## Vitis vinifera HIT domain-containing protein (VIT_08s0056g00710) [F6HMU5]

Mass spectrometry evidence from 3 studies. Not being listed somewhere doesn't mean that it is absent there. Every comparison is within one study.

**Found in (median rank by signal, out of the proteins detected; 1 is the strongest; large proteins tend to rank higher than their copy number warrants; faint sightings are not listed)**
berry skin (Vitis vinifera with Vitis labrusca)  rank 140 of 820 (1 study)
berry skin (Vitis vinifera with Vitis berlandieri with Vitis riparia)  rank 210 of 1000 (1 study)
berry skin  rank 310 of 1000 (1 study)
leaf petiole  rank 770 of 3900 (1 study)
leaf petiole (Vitis vinifera with Grapevine red blotch virus)  rank 960 of 4000 (1 study)
leaf  rank 820 of 2900 (1 study)
berry mesocarp  rank 600 of 1400 (1 study)
leaf (Vitis vinifera with Grapevine red blotch virus)  rank 950 of 3000 (1 study)
young leaf  rank 1200 of 2400 (1 study)
young leaf (Vitis vinifera with Grapevine red blotch virus)  rank 1200 of 2400 (1 study)

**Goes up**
post-veraison vs pre-veraison, in berry mesocarp of Niagara Rosada grapevine: 2.9x (n=3)
post-veraison vs veraison, in berry mesocarp of Niagara Rosada grapevine: 2.7x (n=3)